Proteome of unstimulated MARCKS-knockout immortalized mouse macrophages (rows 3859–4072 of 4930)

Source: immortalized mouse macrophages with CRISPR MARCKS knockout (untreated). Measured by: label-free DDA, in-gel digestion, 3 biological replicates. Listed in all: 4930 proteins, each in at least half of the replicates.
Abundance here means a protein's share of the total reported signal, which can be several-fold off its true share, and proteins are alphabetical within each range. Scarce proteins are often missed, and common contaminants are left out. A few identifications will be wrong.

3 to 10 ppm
Abcc4 (ATP-binding cassette sub-family C member 4); Abitram (Protein Abitram); Adam15 (Disintegrin and metalloproteinase domain-containing protein 15); Adck1 (AarF domain-containing protein kinase 1); Add1 (Alpha-adducin); Ahctf1 (Protein ELYS); Airim (AFG2-interacting ribosome maturation factor); Ak1 (Adenylate kinase isoenzyme 1); Akt2 (RAC-beta serine/threonine-protein kinase); Anks1a (Ankyrin repeat and SAM domain-containing protein 1A); Apobec3 (DNA dC->dU-editing enzyme APOBEC-3); Appl1 (DCC-interacting protein 13-alpha).
Ascc3 (Activating signal cointegrator 1 complex subunit 3); Bloc1s5 (Biogenesis of lysosome-related organelles complex 1 subunit 5); Bmp2k (BMP-2-inducible protein kinase); Cab39l (Calcium-binding protein 39-like); Camkk2 (Calcium/calmodulin-dependent protein kinase kinase 2); Ccdc59 (Thyroid transcription factor 1-associated protein 26); Ccnk (Cyclin-K); Cd93 (Complement component C1q receptor); Cdkal1 (Threonylcarbamoyladenosine tRNA methylthiotransferase); Cggbp1 (CGG triplet repeat-binding protein 1); Chaf1b (Chromatin assembly factor 1 subunit B); Chchd2 (Coiled-coil-helix-coiled-coil-helix domain-containing protein 2).
Chd8 (Chromodomain-helicase-DNA-binding protein 8); Chek1 (Serine/threonine-protein kinase Chk1); Chrac1 (Chromatin accessibility complex protein 1); Clcn7 (H(+)/Cl(-) exchange transporter 7); Clptm1l (Lipid scramblase CLPTM1L); Cnot2 (CCR4-NOT transcription complex subunit 2); Cnot3 (CCR4-NOT transcription complex subunit 3); Cnot7 (CCR4-NOT transcription complex subunit 7); Cnpy4 (Protein canopy homolog 4); Commd6 (COMM domain-containing protein 6); Cr1l (Complement component receptor 1-like protein); Crat (Carnitine O-acetyltransferase).
Crot (Peroxisomal carnitine O-octanoyltransferase); Ctc1 (CST complex subunit CTC1); Cyfip2 (Cytoplasmic FMR1-interacting protein 2); Cyp27a1 (Sterol 26-hydroxylase, mitochondrial); Dbr1 (Lariat debranching enzyme); Dctd (Deoxycytidylate deaminase); Dctpp1 (dCTP pyrophosphatase 1); Ddrgk1 (DDRGK domain-containing protein 1); Dhx33 (ATP-dependent RNA helicase DHX33); Diaph3 (Protein diaphanous homolog 3); Dnajc19 (Mitochondrial import inner membrane translocase subunit TIM14); Dtd2 (D-aminoacyl-tRNA deacylase 2).
Dym (Dymeclin); Eif4g3 (Eukaryotic translation initiation factor 4 gamma 3); Elf2 (ETS-related transcription factor Elf-2); Elovl1 (Very long chain fatty acid elongase 1); Elovl5 (Very long chain fatty acid elongase 5); Emc10 (ER membrane protein complex subunit 10); Eny2 (Transcription and mRNA export factor ENY2); Epsti1 (Epithelial-stromal interaction protein 1); Erc1 (ELKS/Rab6-interacting/CAST family member 1); Ercc1 (DNA excision repair protein ERCC-1); Ercc3 (General transcription and DNA repair factor IIH helicase/translocase subunit XPB); Exog (Nuclease EXOG, mitochondrial).
Fam111a (Serine protease FAM111A); Fntb (Protein farnesyltransferase subunit beta); Foxk1 (Forkhead box protein K1); Fundc2 (FUN14 domain-containing protein 2); Fxr2 (RNA-binding protein FXR2); Fxyd5 (FXYD domain-containing ion transport regulator 5); Gatb (Glutamyl-tRNA(Gln) amidotransferase subunit B, mitochondrial); Gcsh (Glycine cleavage system H protein, mitochondrial); Gda (Guanine deaminase); Gle1 (mRNA export factor GLE1); Gnpat (Dihydroxyacetone phosphate acyltransferase); Gtf2h4 (General transcription factor IIH subunit 4).
Gtf3c1 (General transcription factor 3C polypeptide 1); Gtf3c5 (General transcription factor 3C polypeptide 5); H2bc26 (Histone H2B type 3-B); Haus7 (HAUS augmin-like complex subunit 7); Hddc2 (5'-deoxynucleotidase HDDC2); Heatr5a (HEAT repeat-containing protein 5A); Hemk2 (Methyltransferase HEMK2); Hikeshi (Protein Hikeshi); Hmcn2 (Hemicentin-2); Hscb (Iron-sulfur cluster co-chaperone protein HscB); Hsdl2 (Hydroxysteroid dehydrogenase-like protein 2); Hypk (Huntingtin-interacting protein K).
Ikzf1 (DNA-binding protein Ikaros); Il1rap (Interleukin-1 receptor accessory protein); Ints15 (Integrator complex subunit 15); Irak3 (Interleukin-1 receptor-associated kinase 3); Irak4 (Interleukin-1 receptor-associated kinase 4); Katna1 (Katanin p60 ATPase-containing subunit A1); Kif14 (Kinesin-like protein KIF14); Kif16b (Kinesin-like protein KIF16B); L2hgdh (L-2-hydroxyglutarate dehydrogenase, mitochondrial); Lgals8 (Galectin-8); Llph (Protein LLP homolog); Lmf1 (Lipase maturation factor 1).
Lrch1 (Leucine-rich repeat and calponin homology domain-containing protein 1); Madd (MAP kinase-activating death domain protein); Man2b2 (Epididymis-specific alpha-mannosidase); Med20 (Mediator of RNA polymerase II transcription subunit 20); Med24 (Mediator of RNA polymerase II transcription subunit 24); Mef2a (Myocyte-specific enhancer factor 2A); Mfsd1 (Lysosomal dipeptide transporter MFSD1); Micos13 (MICOS complex subunit MIC13); Milr1 (Allergin-1); Mlkl (Mixed lineage kinase domain-like protein); Mpv17 (Mitochondrial inner membrane protein Mpv17); Mrpl20 (Large ribosomal subunit protein bL20m).
Mrps14 (Small ribosomal subunit protein uS14m); Msi2 (RNA-binding protein Musashi homolog 2); Mtfr2 (Mitochondrial fission regulator 2); Mtmr9 (Myotubularin-related protein 9); Mtnd4 (NADH-ubiquinone oxidoreductase chain 4); Mtpap (Poly(A) RNA polymerase, mitochondrial); Naa16 (N-alpha-acetyltransferase 16, NatA auxiliary subunit); Naip2 (Baculoviral IAP repeat-containing protein 1b); Nars2 (Asparaginyl-tRNA synthetase); Nat2 (Arylamine N-acetyltransferase 2); Ncor2 (Nuclear receptor corepressor 2); Nepro (Nucleolus and neural progenitor protein).
Neu1 (Sialidase-1); Nipsnap2 (Protein NipSnap homolog 2); Nsmce2 (E3 SUMO-protein ligase NSE2); Nudcd3 (NudC domain-containing protein 3); Nudt16 (U8 snoRNA-decapping enzyme); Osbpl2 (Oxysterol-binding protein-related protein 2); Otulinl (Inactive ubiquitin thioesterase OTULINL); Ovca2 (Esterase OVCA2); Oxsm (3-oxoacyl-[acyl-carrier-protein] synthase, mitochondrial); Parg (Poly(ADP-ribose) glycohydrolase); Pdlim2 (PDZ and LIM domain protein 2); Pdrg1 (p53 and DNA damage-regulated protein 1).
Pdzd8 (PDZ domain-containing protein 8); Pggt1b (Geranylgeranyl transferase type-1 subunit beta); Pik3cb (Phosphatidylinositol 4,5-bisphosphate 3-kinase catalytic subunit beta isoform); Pik3r1 (Phosphatidylinositol 3-kinase regulatory subunit alpha); Pip4p2 (Type 2 phosphatidylinositol 4,5-bisphosphate 4-phosphatase); Plekha1 (Pleckstrin homology domain-containing family A member 1); Poglut3 (Protein O-glucosyltransferase 3); Pom121 (Nuclear envelope pore membrane protein POM 121); Ppcs (Phosphopantothenate--cysteine ligase); Ppm1h (Protein phosphatase 1H); Ppp1r21 (Protein phosphatase 1 regulatory subunit 21); Ptcd1 (Pentatricopeptide repeat-containing protein 1, mitochondrial).
Ptpn7 (Tyrosine-protein phosphatase non-receptor type 7); Ptrhd1 (Putative peptidyl-tRNA hydrolase PTRHD1); Q3UE31 (Uncharacterized protein KIAA0930 homolog); Q9D937 (Uncharacterized protein C11orf98 homolog); Rbbp6 (E3 ubiquitin-protein ligase RBBP6); Retreg2 (Reticulophagy regulator 2); Rhob (Rho-related GTP-binding protein RhoB); Rhoc (Rho-related GTP-binding protein RhoC); Rnf149 (E3 ubiquitin-protein ligase RNF149); Rpusd2 (Pseudouridylate synthase RPUSD2); Rtn4ip1 (NAD(P)H oxidoreductase RTN4IP1, mitochondrial); Rufy3 (Protein RUFY3).
Sash1 (SAM and SH3 domain-containing protein 1); Scfd2 (Sec1 family domain-containing protein 2); Scyl3 (Protein-associating with the carboxyl-terminal domain of ezrin); Septin10 (Septin-10); Sfr1 (Swi5-dependent recombination DNA repair protein 1 homolog); Sgf29 (SAGA-associated factor 29); Sgk3 (Serine/threonine-protein kinase Sgk3); Sh3bp2 (SH3 domain-binding protein 2); Sharpin (Sharpin); Slc25a25 (Mitochondrial adenyl nucleotide antiporter SLC25A25); Slc25a40 (Mitochondrial glutathione transporter SLC25A40); Slc38a7 (Sodium-coupled neutral amino acid transporter 7).
Slc44a2 (Choline transporter-like protein 2); Slc7a1 (High affinity cationic amino acid transporter 1); Slu7 (Pre-mRNA-splicing factor SLU7); Smad4 (Mothers against decapentaplegic homolog 4); Smarcad1 (SWI/SNF-related matrix-associated actin-dependent regulator of chromatin subfamily A containing DEAD/H box 1); Smarcb1 (SWI/SNF-related matrix-associated actin-dependent regulator of chromatin subfamily B member 1); Smarcd1 (SWI/SNF-related matrix-associated actin-dependent regulator of chromatin subfamily D member 1); Smc6 (Structural maintenance of chromosomes protein 6); Smim12 (Small integral membrane protein 12); Sphk2 (Sphingosine kinase 2); Steep1 (STING ER exit protein); Stn1 (CST complex subunit STN1).
Stx16 (Syntaxin-16); Styx (Serine/threonine/tyrosine-interacting protein); Taf6 (Transcription initiation factor TFIID subunit 6); Tango2 (Transport and Golgi organization 2 homolog); Tbc1d9b (TBC1 domain family member 9B); Tbce (Tubulin-specific chaperone E); Tex30 (Testis-expressed protein 30); Tlr13 (Toll-like receptor 13); Tmed3 (Transmembrane emp24 domain-containing protein 3); Tmem41a (Transmembrane protein 41A); Tmsb10 (Thymosin beta-10); Tomm6 (Mitochondrial import receptor subunit TOM6 homolog).
Tor1b (Torsin-1B); Tor4a (Torsin-4A); Tpcn1 (Two pore calcium channel protein 1); Trabd (TraB domain-containing protein); Trappc2 (Trafficking protein particle complex subunit 2); Trip4 (Activating signal cointegrator 1); Ttc33 (Tetratricopeptide repeat protein 33); Ttc39b (Tetratricopeptide repeat protein 39B); Tut1 (Speckle targeted PIP5K1A-regulated poly(A) polymerase); Ube2g1 (Ubiquitin-conjugating enzyme E2 G1); Ube2r2 (Ubiquitin-conjugating enzyme E2 R2); Ube2v2 (Ubiquitin-conjugating enzyme E2 variant 2).
Ube4a (Ubiquitin conjugation factor E4 A); Ubr7 (Putative E3 ubiquitin-protein ligase UBR7); Usp48 (Ubiquitin carboxyl-terminal hydrolase 48); Uxt (Protein UXT); Vsir (V-type immunoglobulin domain-containing suppressor of T-cell activation); Xylb (Xylulose kinase); Ythdc2 (3'-5' RNA helicase YTHDC2); Zc3hc1 (Zinc finger C3HC-type protein 1); Zcchc9 (Zinc finger CCHC domain-containing protein 9); Zcrb1 (Zinc finger CCHC-type and RNA-binding motif-containing protein 1).